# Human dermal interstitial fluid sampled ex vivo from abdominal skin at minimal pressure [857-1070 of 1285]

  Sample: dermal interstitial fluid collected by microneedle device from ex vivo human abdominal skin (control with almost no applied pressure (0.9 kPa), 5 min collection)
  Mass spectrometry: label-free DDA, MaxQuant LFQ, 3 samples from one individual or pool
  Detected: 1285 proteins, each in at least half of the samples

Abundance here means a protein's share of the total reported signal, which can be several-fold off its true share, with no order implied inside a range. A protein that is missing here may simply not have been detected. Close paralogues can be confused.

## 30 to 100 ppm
  AARS1
  ACADM
  ACADVL
  ACLY
  AEBP1
  ALDH6A1
  AMDHD2
  ANXA4
  AP1B1
  AP2A1
  AP2B1
  API5
  ASPN
  ATP6V1E1
  BARGIN/SH3BP1
  C2
  C6
  C8A
  CALML3
  CAMK2D
  CCN5
  CCT2
  CCT5
  CCT6A
  CD14
  CDH13
  CFHR2
  CFL2
  CKMT1A
  CNN1
  COG1
  COL12A1
  COPB1
  COPB2
  CORO7
  CRABP2
  CRKL
  CST3
  CYFIP1
  DCD
  DCPS
  DENR
  DERA
  DYNC1I2
  DYNC1LI2
  ECHS1
  ECI1
  EFHD2
  EHD4
  EIF3B
  EIF3F
  EIF4A2
  ELOC
  ERAP1
  ERH
  ERP44
  ETFA
  ETHE1
  F12
  FAH
  FERMT2
  FERMT3
  FKBP5
  FNTA
  FSTL1
  G6PD
  GALK1
  GARS1
  GBP1
  GLUL
  GPX3
  GSTT2B/GSTT2
  H6PD
  HDLBP
  HEBP1
  HIBCH
  HLA-H/HLA-A/HLA-G/…
  HNRNPDL
  HRAS/KRAS/NRAS
  HSPG2
  IDE
  IDI1
  IFI30
  IFT25
  IGFBP2
  IGHV2-5
  IGKV6-21
  IMPA1
  IMPDH2
  ISOC2
  ITIH2
  ITIH3
  ITPA
  IVL
  KHDRBS1
  KPNB1
  KRT6A/KRT6C
  KYAT3
  LILRB5
  LMCD1
  LSM5
  LYPD3
  LZIC
  MAGOH/MAGOHB
  MANF
  MAP1B
  MAP2K2
  MATR3
  MCAM
  ME2
  MECP2
  MTHFD1
  MYG1
  NAE1
  NARS1
  NAXD
  NHERF1
  NIBAN2
  NID1
  NIF3L1
  NMRK1
  NMT1/NMT2
  NONO
  NUCB1
  NUDT2
  OGDH
  OGN
  OXSR1
  PABPC1
  PABPN1
  PAICS
  PCBD1
  PCMT1
  PCNP
  PDAP1
  PDCD5
  PDLIM2
  PDLIM5
  PFDN1
  PFDN2
  PFKL
  PI16
  PLBD1
  PLBD2
  POLR2H
  PON1
  PPA2
  PPP1CC
  PRDX4
  PRKAR1A
  PSMB2
  PSMC1
  PSMD1
  PSMD2
  PSMD5
  PURA
  PYGL
  RAB14
  RAB2A/RAB2B
  RAC1/RAC3
  RARS1
  RBBP4
  RBBP9
  RDX
  REXO2
  RNASE7
  RPS11
  RPS3A
  RPS8
  SAE1
  SAMHD1
  SCRN2
  SEC13
  SEC23A
  SEC31A
  SERPINB2
  SERPINB3
  SERPINB9
  SFPQ
  SHMT1
  SNCG
  SND1
  SNX2
  SNX3
  SNX5
  SNX6
  SPINK5
  SPP1
  SRSF1
  SSBP1
  SULT1A4/SULT1A3
  SVEP1
  TARS1
  TATDN1
  TFG
  THUMPD1
  TKFC
  TMPO
  TNC
  TNKS1BP1
  TNXB
  TOM1
  TRIM25
  TXNDC12
  UBA3
  UBE2K
  UBXN1
  UCHL3
  UGDH
  UROD
  USO1
  USP14
  VARS1
  VWA5A